## Glutaredoxin-2, mitochondrial (GLRX2), Homo sapiens [Q9NS18]

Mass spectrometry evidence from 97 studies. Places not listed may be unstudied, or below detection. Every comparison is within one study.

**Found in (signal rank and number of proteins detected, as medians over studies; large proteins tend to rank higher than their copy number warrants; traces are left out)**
- OV231 cells: rank 3100 of 7200 (1 study)
- cancer cell lines: rank 3300 of 7300 (1 study)
- blastocyst: rank 3000 of 5800 (1 study)
- heart left ventricle: rank 3300 of 6800 (2 studies, 3200 to 3400)
- A375 cells: rank 3400 of 6500 (4 studies, 2500 to 5400)
- mammary epithelial and breast cancer cell lines: rank 2800 of 4300 (1 study)
- 1321N1 cells: rank 4500 of 11000 (1 study)
- PSN1 cells: rank 4100 of 8900 (1 study)
- MIA PaCa-2 cells: rank 4100 of 8600 (1 study)
- microglia: rank 3800 of 7200 (1 study)
- OV81.2 cells: rank 3800 of 7200 (1 study)
- HFFF-TERT fibroblasts: rank 3400 of 5700 (1 study)
- cultured adipocytes: rank 3500 of 6000 (1 study)
- AMO-1 cells: rank 3300 of 5300 (1 study)
- myocardium: rank 3700 of 6000 (1 study)
- MCF10A cells: rank 4100 of 7300 (2 studies, 3600 to 4600)
- SK-MEL-147 cells: rank 4300 of 8000 (1 study)
- HFFF-TERT fibroblasts (Homo sapiens with Vaccinia virus): rank 3700 of 5800 (1 study)
- HUVEC-CS cells: rank 3700 of 5900 (1 study)
- PEO1 cells: rank 3900 of 6300 (1 study)
- SK-MEL-28 cells: rank 5200 of 11000 (1 study)
- Ramos cells: rank 4200 of 6800 (1 study)
- MDA-MB-231 cells: rank 4400 of 7500 (2 studies, 3500 to 5400)
- HepG2 cells: rank 4500 of 7700 (2 studies, 4400 to 4600)
- A549 cells (Homo sapiens with Human adenovirus C serotype 5): rank 3900 of 5600 (1 study)
- BLM cells: rank 4600 of 7700 (1 study)
- K029A cells: rank 4300 of 6600 (1 study)
- HEK293 cells: rank 5100 of 9200 (3 studies, 4700 to 6200)
- PANC-1 cells: rank 4800 of 8200 (2 studies, 4500 to 5200)
- SW1463 cells: rank 5000 of 8600 (1 study)
- K562 cells: rank 4700 of 7400 (6 studies, 4200 to 5500)
- A2780 cells: rank 4800 of 7600 (2 studies, 4700 to 4900)
- SW480 cells: rank 4800 of 7700 (2 studies, 4700 to 5000)
- SW1990 cells: rank 4600 of 7000 (1 study)
- induced pluripotent stem cells: rank 4900 of 7900 (1 study)
- MEG-01 cells: rank 4800 of 7400 (1 study)
- 293T cells (Homo sapiens with Severe acute respiratory syndrome coronavirus 2): rank 4900 of 7600 (1 study)
- HCT116 cells: rank 5400 of 8800 (4 studies, 3800 to 7300)
- skin organoid epidermis: rank 4800 of 7100 (1 study)
- fibroblasts (Homo sapiens with Human betaherpesvirus 5): rank 4700 of 6900 (1 study)
- HFFF-TERT fibroblasts (Homo sapiens with human cytomegalovirus): rank 4900 of 7300 (1 study)
- glioblastoma cells: rank 4900 of 7200 (1 study)
- LM2 cells: rank 5000 of 7400 (1 study)
- 293T cells: rank 5100 of 7600 (1 study)
- MCF7 cells: rank 5200 of 7800 (3 studies, 4500 to 5800)
- SK-MEL-2 cells: rank 5300 of 8000 (1 study)
- Huh7 cells (Homo sapiens with Severe acute respiratory syndrome coronavirus 2): rank 5200 of 7600 (1 study)
- HEK293T cells: rank 5700 of 8900 (2 studies, 4800 to 6600)
- MDA-MB-468 cells: rank 6700 of 11000 (1 study)
- Huh7 cells: rank 6400 of 9800 (3 studies, 5200 to 6400)
- Merkel cell carcinoma xenograft tumor (Homo sapiens with Mus musculus): rank 6700 of 11000 (1 study)
- SH-SY5Y cells: rank 6400 of 9400 (1 study)
- lymphoma cell lines: rank 6300 of 9100 (1 study)
- iPSC-derived cardiomyocytes: rank 7300 of 11000 (1 study)

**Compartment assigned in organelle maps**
- mitochondrion: HEK293 cells, SGBS adipocytes, A549 cells
- nucleus: NCI-H2009 cells
- nucleus, including speckles: HCC827 cells

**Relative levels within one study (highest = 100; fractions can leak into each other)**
- SK-BR-3 cells 100, BT-549 cells 92, LCC2 cells 71, HCC1937 cells 71, down to HCC70 cells 47
- PLC/PRF/5 cells 100, HLE cells 95, HLF cells 66, PH5CH hepatocytes 55, down to SNU-387 cells 13
- PLC/PRF/5 cells 100, HLE cells 96, HLF cells 66, PH5CH cells 55, down to SNU-387 cells 13

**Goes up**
- human A375 melanoma cells | riboflavin-deficient vs 1 µM riboflavin medium, 96 h | 2.5-fold (n=5)
- human A375 melanoma cells | riboflavin-deficient vs 1 µM riboflavin medium, 144 h | 3.4-fold (n=5)
- primary human brain astrocytes cultured from healthy cortical tissue | SARS-CoV-2 infection vs mock | 1.4-fold (n=3)
- primary human brain astrocytes cultured from healthy cortical tissue | HIV-1 and SARS-CoV-2 co-infection vs mock | 1.7-fold (n=3)
- cultured human cancer cells carrying mutant p53 R273H | p62 knockdown vs control shRNA | 2-fold (n=2)
- human HCC827 lung adenocarcinoma cells | gefitinib-resistant HCC827/GR vs parental HCC827 | 1.6-fold (n=3)
- human HEK293T cells | 10-fold excess cysteine vs complete medium (24 h) | 2-fold (n=4)
- human HMC3 microglial cells | narciclasine (24 h) vs DMSO | 2.2-fold (n=3)
- human HMC3 microglial cells | Torin2 (24 h) vs DMSO | 2.4-fold (n=3)
- human HT-1080 fibrosarcoma cells | elesclomol with CuCl2 vs vehicle (DMSO) | 1.3-fold (n=3)
- human IMR90 lung fibroblasts | 8 uM Bortezomib (4 h) vs untreated, senescent cells | 1.5-fold (n=4)
- induced hepatocytes differentiated from human iPSCs in culture vs human induced pluripotent stem cells | induced hepatocytes vs iPSCs, both control | 2.7-fold (n=5)
- day-12 induced neurons derived from human H9 embryonic stem cells | FAM134A/B/C, TEX264 and CCPG1 quintuple knockout vs wild type | 1.7-fold (n=3)
- day-12 induced neurons derived from human H9 embryonic stem cells | CCPG1 loss added to FAM134A/B/C and TEX264 quadruple knockout (quintuple vs quadruple knockout) | 1.4-fold (n=3)
- day-12 induced neurons derived from human H9 embryonic stem cells | ATG12 knockout vs wild type | 2.7-fold (n=3)
- human iPSC-derived cells carrying doxycycline-inducible NGN2, cultured feeder-free | day 7 of neuronal induction vs undifferentiated iPSCs | 1.7-fold (n=3)
- human iPSC-derived cells carrying doxycycline-inducible NGN2, cultured feeder-free | day 14 of neuronal induction vs undifferentiated iPSCs | 2-fold (n=3)
- human iPSC-derived cardiomyocytes | day 60 vs day 5 of maturation, wild type | 3.1-fold (n=3)
- human OMM2.5 uveal melanoma cells expressing Cas9 with a doxycycline-inducible CDS2 sgRNA | doxycycline-induced CDS2 knockout vs DMSO vehicle | 2.3-fold (n=3)
- in vitro differentiated human SGBS adipocytes | rosiglitazone vs DMSO (4 days) | 1.7-fold (n=4)
- in vitro differentiated human SGBS adipocytes | 10 µM TBBPS vs DMSO (4 days) | 2.1-fold (n=4)
- in vitro differentiated human SGBS adipocytes | 10 µM TCBPA vs DMSO (4 days) | 1.7-fold (n=4)
- in vitro differentiated human SGBS adipocytes | 10 µM TCBPS vs DMSO (4 days) | 1.8-fold (n=4); this study has 4 more such comparisons
- human SKBR3 cells | 10-fold excess cysteine vs complete medium (24 h) | 2.9-fold (n=3)
- vastus lateralis skeletal muscle of adult men | long-term endurance training vs untrained, in men | 1.3-fold (n=9)
- vastus lateralis skeletal muscle of adult women | long-term endurance training vs untrained, in women | 1.4-fold (n=8)
- human SK-MEL-2 melanoma cells | CDS2 knockout vs control sgRNA | 1.7-fold (n=4)
- human naive pluripotent stem cells differentiated in 2D culture toward trophectoderm | 2% DMSO vs N2B27 medium without DMSO | 1.7-fold
- human UM-Chor1 chordoma cells expressing Cas9 | TBXT-inhibiting DARPin D4 vs control DARPin E3_5, both with non-targeting sgRNA | 1.6-fold (n=3)
- human VCaP prostate cancer cells after 2 days in hormone-deprived medium | 1 nM R1881 for 28 h vs DMSO | 1.7-fold (n=3)
- human VL-17A cells (HepG2 derivative overexpressing alcohol dehydrogenase and CYP2E1) | 100 mM ethanol for 48 h vs untreated | 1.6-fold (n=5)

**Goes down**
- migrasomes purified from human 786-O renal carcinoma cells | ITM2B knockdown vs control | 1.6-fold (n=3)
- human A431 epidermoid carcinoma cells | gefitinib (48 h) vs untreated, both with control siRNA | 1.3-fold (n=3)
- human A431 epidermoid carcinoma cells | gefitinib (48 h) vs untreated, both with BCL6 siRNA | 1.4-fold (n=3)
- left ventricular myocardium of adult women | non-peripartum cardiomyopathy vs healthy donors | 1.4-fold (n=4)
- mitochondria isolated from human HEK293 cells | GTPBP8 knockout vs wild type | 2.5-fold (n=3)
- human HEK293 cells | BI03058451 (1 µM, 24 h) vs DMSO | 1.4-fold (n=3)
- human HEK293 cells | cycloheximide (100 µg/ml, 24 h) vs DMSO | 1.4-fold (n=3)
- human HEK293 cells | CC-885 (1 µM, 24 h) vs DMSO | 1.4-fold (n=3)
- human HEK293T cells | chronic heat stress 39 °C for 4 days vs 37 °C, wild type | 1.6-fold (n=3)
- human HEK293T cells | chronic heat stress 39 °C for 1 day vs 37 °C, Hsp90α knockout | 2.2-fold (n=3)
- human HEK293T cells | chronic heat stress 39 °C for 1 day vs 37 °C, Hsp90β knockout | 1.8-fold (n=3)
- human HFFF-TERT telomerase-immortalised foreskin fibroblasts | MVA infection (8 h) vs mock-infected | 1.4-fold (n=2)
- human HFFF-TERT telomerase-immortalised foreskin fibroblasts | MVA infection (12 h) vs mock-infected | 1.7-fold (n=2)
- human HFFF-TERT telomerase-immortalised foreskin fibroblasts | MVA infection (18 h) vs mock-infected | 1.9-fold (n=2)
- human HFFF-TERT telomerase-immortalised foreskin fibroblasts | MVA infection with cytosine arabinoside (18 h) vs mock-infected | 1.5-fold (n=2)
- human Huh7.5 hepatoma cells transduced with lentivirus | Zika virus infection vs mock, in empty-vector control cells | quantified only in control mock (n=4)
- human induced pluripotent stem cells 201B7 vs human dermal fibroblasts HDF1388 in culture | iPSC 201B7 vs parental dermal fibroblasts | 1.5-fold (n=3)
- human LNCaP cells | compound T (48 h) vs DMSO | 2.2-fold (n=3)
- human MDA-MB-231 breast cancer cells | palbociclib (7 days) vs DMSO, in serum-containing medium | 1.4-fold (n=2)
- human SW1222 colorectal cancer cells | hypoxia vs normoxia, both at pH 7.4 | 1.6-fold (n=3)
- human SW1222 colorectal cancer cells | hypoxia vs normoxia, both at pH 6.4 | 2.5-fold (n=3)
- human SW1222 colorectal cancer cells | acidic pH 6.4 vs pH 7.4, both in hypoxia | 2.7-fold (n=3)

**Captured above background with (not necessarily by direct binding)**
- primary high-grade serous ovarian cancer cells derived from patient ascites and cultured ex vivo | 3D spheres enriched for cancer stem cells vs adherent 2D culture | 4.2-fold (n=10)